== Oryza sativa glycerophosphodiester phosphodiesterase (LOC_Os03g40670) ==

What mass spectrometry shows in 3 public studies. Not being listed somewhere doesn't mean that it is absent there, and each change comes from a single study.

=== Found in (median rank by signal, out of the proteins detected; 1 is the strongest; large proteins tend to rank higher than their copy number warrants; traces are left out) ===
  leaf (Oryza sativa with Magnaporthe oryzae) [#720 of 2300 (1 study)]
  leaf [#1400 of 4500 (2 studies, 1000 to 1800)]
  shoot (Oryza sativa with Rhizoctonia solani) [#1700 of 4300 (1 study)]
  shoot [#2100 of 4300 (1 study)]